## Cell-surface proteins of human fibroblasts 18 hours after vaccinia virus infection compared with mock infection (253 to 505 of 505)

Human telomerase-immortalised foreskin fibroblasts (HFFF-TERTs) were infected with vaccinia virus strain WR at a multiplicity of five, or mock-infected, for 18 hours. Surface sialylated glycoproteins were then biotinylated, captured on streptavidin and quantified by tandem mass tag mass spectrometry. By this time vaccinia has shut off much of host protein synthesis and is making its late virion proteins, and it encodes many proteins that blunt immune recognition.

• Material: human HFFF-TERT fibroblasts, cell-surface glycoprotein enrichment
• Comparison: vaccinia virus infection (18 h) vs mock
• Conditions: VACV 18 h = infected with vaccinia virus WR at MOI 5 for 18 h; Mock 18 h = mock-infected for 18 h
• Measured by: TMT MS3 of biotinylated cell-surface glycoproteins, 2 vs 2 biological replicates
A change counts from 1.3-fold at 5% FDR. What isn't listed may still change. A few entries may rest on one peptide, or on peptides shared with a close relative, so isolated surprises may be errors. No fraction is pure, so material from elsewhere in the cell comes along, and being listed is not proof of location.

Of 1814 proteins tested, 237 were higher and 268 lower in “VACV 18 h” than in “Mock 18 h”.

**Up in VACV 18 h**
• GLUD1: 2.2-fold, 2/2 agree
• PLOD2: 2.2-fold, 2/2 agree
• GGCX: 2.2-fold, 2/2 agree
• ERGIC3: 2.1-fold, 2/2 agree
• ASPH: 2.1-fold, 2/2 agree
• TFRC: 2.1-fold, 2/2 agree
• ACOT9: 2.1-fold, 2/2 agree
• PDIA4: 2.1-fold, 2/2 agree
• ERP29: 2.1-fold, 2/2 agree
• P3H2: 2.1-fold, 2/2 agree
• FRRS1: 2.1-fold, 2/2 agree
• TMED4: 2.1-fold, 2/2 agree
• NUCB2: 2.1-fold, 2/2 agree
• CALD1: 2.1-fold, 2/2 agree
• HYOU1: 2.1-fold, 2/2 agree
• HSPA5: 2-fold, 2/2 agree
• SQOR: 2-fold, 2/2 agree
• PROS1: 2-fold, 2/2 agree
• SLC2A10: 2-fold, 2/2 agree
• TNFRSF10D: 2-fold, 2/2 agree
• SPTBN4: 2-fold, 2/2 agree
• MYL9: 2-fold, 2/2 agree
• NPC1: 2-fold, 2/2 agree
• COLEC12: 2-fold, 2/2 agree
• LRPAP1: 2-fold, 2/2 agree
• ACP2: 1.9-fold, 2/2 agree
• CCDC47: 1.9-fold, 2/2 agree
• ACTN4: 1.9-fold, 2/2 agree
• CPD: 1.9-fold, 2/2 agree
• ITFG1: 1.9-fold, 2/2 agree
• CANT1: 1.9-fold, 2/2 agree
• SERPINH1: 1.9-fold, 2/2 agree
• SIDT2: 1.9-fold, 2/2 agree
• SDC4: 1.9-fold, 2/2 agree
• TMEM106B: 1.9-fold, 2/2 agree
• M6PR: 1.9-fold, 2/2 agree
• TMED9: 1.9-fold, 2/2 agree
• FKBP10: 1.9-fold, 2/2 agree
• ARFGEF1: 1.9-fold, 2/2 agree
• PDIA3: 1.9-fold, 2/2 agree
• ATG9A: 1.9-fold, 2/2 agree
• PPIB: 1.9-fold, 2/2 agree
• IKBIP: 1.9-fold, 2/2 agree
• CAP1: 1.9-fold, 2/2 agree
• DNAJC3: 1.9-fold, 2/2 agree
• SLC2A1: 1.9-fold, 2/2 agree
• DDOST: 1.8-fold, 2/2 agree
• VDAC3: 1.8-fold, 2/2 agree
• SMAP: 1.8-fold, 2/2 agree
• VDAC2: 1.8-fold, 2/2 agree
• ACTN1: 1.8-fold, 2/2 agree
• SLC12A5: 1.8-fold, 2/2 agree
• RPL12: 1.8-fold, 2/2 agree
• SLC9A6: 1.8-fold, 2/2 agree
• BCAP29: 1.8-fold, 2/2 agree
• LMBRD2: 1.8-fold, 2/2 agree
• U2AF2: 1.8-fold, 2/2 agree
• VSIG10: 1.8-fold, 2/2 agree
• TM9SF3: 1.8-fold, 2/2 agree
• SCP2: 1.8-fold, 2/2 agree
• PCYOX1: 1.8-fold, 2/2 agree
• MXRA7: 1.8-fold, 2/2 agree
• EIF3L: 1.8-fold, 2/2 agree
• NOMO2: 1.8-fold, 2/2 agree
• RTN3: 1.8-fold, 2/2 agree
• TPRA1: 1.8-fold, 2/2 agree
• GANAB: 1.7-fold, 2/2 agree
• SEPTIN7: 1.7-fold, 2/2 agree
• TMEM63B: 1.7-fold, 2/2 agree
• PRKDC: 1.7-fold, 2/2 agree
• LRP1: 1.7-fold, 2/2 agree
• PDIA6: 1.7-fold, 2/2 agree
• AP2A1: 1.7-fold, 2/2 agree
• BCAP31: 1.7-fold, 2/2 agree
• DCAF15: 1.7-fold, 2/2 agree
• LUC7L3: 1.7-fold, 2/2 agree
• GOLM2: 1.7-fold, 2/2 agree
• GAPDH: 1.7-fold, 2/2 agree
• STT3B: 1.7-fold, 2/2 agree
• PLOD3: 1.7-fold, 2/2 agree
• HADHA: 1.7-fold, 2/2 agree
• SEMA4C: 1.7-fold, 2/2 agree
• GOLM1: 1.7-fold, 2/2 agree
• RCC2: 1.7-fold, 2/2 agree
• TMX3: 1.7-fold, 2/2 agree
• HSP90B1: 1.7-fold, 2/2 agree
• GBA1: 1.7-fold, 2/2 agree
• MYL6B: 1.7-fold, 2/2 agree
• GOT2: 1.7-fold, 2/2 agree
• SDF4: 1.7-fold, 2/2 agree
• SLC12A4: 1.6-fold, 2/2 agree
• CS: 1.6-fold, 2/2 agree
• HM13: 1.6-fold, 2/2 agree
• GYG1: 1.6-fold, 2/2 agree
• IPO5: 1.6-fold, 2/2 agree
• BRD9: 1.6-fold, 2/2 agree
• IQGAP1: 1.6-fold, 2/2 agree
• FMC1: 1.6-fold, 2/2 agree
• SLC17A5: 1.6-fold, 2/2 agree
• SLC2A3: 1.6-fold, 2/2 agree
• TPCN1: 1.5-fold, 2/2 agree
• LRRC59: 1.5-fold, 2/2 agree
• MRC2: 1.5-fold, 2/2 agree
• ECE1: 1.5-fold, 2/2 agree
• STT3A: 1.5-fold, 2/2 agree
• AHNAK: 1.5-fold, 2/2 agree
• RBM39: 1.5-fold, 2/2 agree
• FLNA: 1.4-fold, 2/2 agree
• TAGLN: 1.4-fold, 2/2 agree
• ATP1A3: 1.3-fold, 2/2 agree
• ANXA6: 1.3-fold, 2/2 agree

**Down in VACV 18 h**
• EFEMP1: 1.9-fold, 2/2 agree
• AOC1: 1.8-fold, 2/2 agree
• CD109: 1.8-fold, 2/2 agree
• GNAS: 1.8-fold, 2/2 agree
• RNF150: 1.8-fold, 2/2 agree
• IL13RA1: 1.8-fold, 2/2 agree
• ULBP3: 1.8-fold, 2/2 agree
• PTPRM: 1.8-fold, 2/2 agree
• FLRT2: 1.8-fold, 2/2 agree
• COL1A2: 1.8-fold, 2/2 agree
• PGAP6: 1.8-fold, 2/2 agree
• CHRM2: 1.8-fold, 2/2 agree
• FZD2: 1.8-fold, 2/2 agree
• FARP1: 1.8-fold, 2/2 agree
• KIRREL3: 1.8-fold, 2/2 agree
• SIRPA: 1.8-fold, 2/2 agree
• CCNY: 1.8-fold, 2/2 agree
• IGDCC4: 1.8-fold, 2/2 agree
• IL15RA: 1.8-fold, 2/2 agree
• PRNP: 1.8-fold, 2/2 agree
• F2R: 1.8-fold, 2/2 agree
• KIRREL1: 1.8-fold, 2/2 agree
• NEO1: 1.8-fold, 2/2 agree
• CA12: 1.8-fold, 2/2 agree
• JAG1: 1.8-fold, 2/2 agree
• TMEM51: 1.8-fold, 2/2 agree
• MEAK7: 1.7-fold, 2/2 agree
• STXBP3: 1.7-fold, 2/2 agree
• PTK7: 1.7-fold, 2/2 agree
• ICOSLG: 1.7-fold, 2/2 agree
• CDH2: 1.7-fold, 2/2 agree
• ANTXR2: 1.7-fold, 2/2 agree
• RAB13: 1.7-fold, 2/2 agree
• TEK: 1.7-fold, 2/2 agree
• PTPRA: 1.7-fold, 2/2 agree
• LAYN: 1.7-fold, 2/2 agree
• MRGPRF: 1.7-fold, 2/2 agree
• ADAM10: 1.7-fold, 2/2 agree
• NCR3LG1: 1.7-fold, 2/2 agree
• UNC5B: 1.7-fold, 2/2 agree
• CPXM2: 1.7-fold, 2/2 agree
• NECTIN3: 1.7-fold, 2/2 agree
• TSPAN14: 1.7-fold, 2/2 agree
• APCDD1: 1.7-fold, 2/2 agree
• ANTXR1: 1.7-fold, 2/2 agree
• LRRN4CL: 1.7-fold, 2/2 agree
• NFASC: 1.7-fold, 2/2 agree
• CDH13: 1.7-fold, 2/2 agree
• SLC1A4: 1.7-fold, 2/2 agree
• EMCN: 1.7-fold, 2/2 agree
• QSOX1: 1.7-fold, 2/2 agree
• FAM171A1: 1.7-fold, 2/2 agree
• SERINC3: 1.7-fold, 2/2 agree
• CTNNA1: 1.7-fold, 2/2 agree
• CD151: 1.7-fold, 2/2 agree
• ACKR4: 1.7-fold, 2/2 agree
• TGFBR1: 1.6-fold, 2/2 agree
• COL6A2: 1.6-fold, 2/2 agree
• PLXNA1: 1.6-fold, 2/2 agree
• PDGFRB: 1.6-fold, 2/2 agree
• CSRP1: 1.6-fold, 2/2 agree
• DAG1: 1.6-fold, 2/2 agree
• PTPRG: 1.6-fold, 2/2 agree
• GNAO1: 1.6-fold, 2/2 agree
• SLC12A2: 1.6-fold, 2/2 agree
• PLXNB2: 1.6-fold, 2/2 agree
• ROR1: 1.6-fold, 2/2 agree
• CNP: 1.6-fold, 2/2 agree
• RFTN1: 1.6-fold, 2/2 agree
• EHD2: 1.6-fold, 2/2 agree
• RHOG: 1.6-fold, 2/2 agree
• CTNND1: 1.6-fold, 2/2 agree
• SLC44A2: 1.6-fold, 2/2 agree
• SLC38A4: 1.6-fold, 2/2 agree
• GPC1: 1.6-fold, 2/2 agree
• LTBP1: 1.6-fold, 2/2 agree
• PLPP3: 1.6-fold, 2/2 agree
• FAT4: 1.6-fold, 2/2 agree
• DCBLD1: 1.6-fold, 2/2 agree
• ACE: 1.6-fold, 2/2 agree
• ADGRA2: 1.6-fold, 2/2 agree
• CD99L2: 1.6-fold, 2/2 agree
• ATP2B4: 1.6-fold, 2/2 agree
• STEAP3: 1.6-fold, 2/2 agree
• ACVR1: 1.6-fold, 2/2 agree
• LOXL2: 1.6-fold, 2/2 agree
• PRRT3: 1.6-fold, 2/2 agree
• HLA-C: 1.5-fold, 2/2 agree
• TFPI: 1.5-fold, 2/2 agree
• CBARP: 1.5-fold, 2/2 agree
• FAM234A: 1.5-fold, 2/2 agree
• PLXNA3: 1.5-fold, 2/2 agree
• TMEM154: 1.5-fold, 2/2 agree
• ROBO1: 1.5-fold, 2/2 agree
• ADAM9: 1.5-fold, 2/2 agree
• ITGA3: 1.5-fold, 2/2 agree
• GPR176: 1.5-fold, 2/2 agree
• SLC6A9: 1.5-fold, 2/2 agree
• DCHS1: 1.5-fold, 2/2 agree
• MET: 1.5-fold, 2/2 agree
• HLA-B: 1.5-fold, 2/2 agree
• CEMIP2: 1.5-fold, 2/2 agree
• CDH11: 1.5-fold, 2/2 agree
• AMIGO2: 1.5-fold, 2/2 agree
• SLC1A5: 1.5-fold, 2/2 agree
• JAM3: 1.5-fold, 2/2 agree
• MPZL1: 1.5-fold, 2/2 agree
• SLC31A1: 1.5-fold, 2/2 agree
• YWHAH: 1.5-fold, 2/2 agree
• NECTIN2: 1.5-fold, 2/2 agree
• NTM: 1.5-fold, 2/2 agree
• SLC26A6: 1.5-fold, 2/2 agree
• TRHDE: 1.5-fold, 2/2 agree
• LPAR1: 1.5-fold, 2/2 agree
• NEGR1: 1.4-fold, 2/2 agree
• NRP2: 1.4-fold, 2/2 agree
• PCOLCE: 1.4-fold, 2/2 agree
• NRP1: 1.4-fold, 2/2 agree
• SLC52A2: 1.4-fold, 2/2 agree
• DDR2: 1.4-fold, 2/2 agree
• MOXD1: 1.4-fold, 2/2 agree
• MYO1C: 1.4-fold, 2/2 agree
• NOTCH2: 1.4-fold, 2/2 agree
• DDR1: 1.4-fold, 2/2 agree
• DCBLD2: 1.4-fold, 2/2 agree
• FZD7: 1.4-fold, 2/2 agree
• HLA-A: 1.4-fold, 2/2 agree
• PLXND1: 1.4-fold, 2/2 agree
• ENG: 1.4-fold, 2/2 agree
• TENM3: 1.4-fold, 2/2 agree
• PROCR: 1.4-fold, 2/2 agree
• ITGA11: 1.4-fold, 2/2 agree
• RECK: 1.4-fold, 2/2 agree
• ITGA8: 1.4-fold, 2/2 agree
• ITGA4: 1.4-fold, 2/2 agree
• CD46: 1.4-fold, 2/2 agree
• CD276: 1.3-fold, 2/2 agree
• FAS: 1.3-fold, 2/2 agree
• FAP: 1.3-fold, 2/2 agree
• ITGA6: 1.3-fold, 2/2 agree
• PLXNA2: 1.3-fold, 2/2 agree
• CSPG4: 1.3-fold, 2/2 agree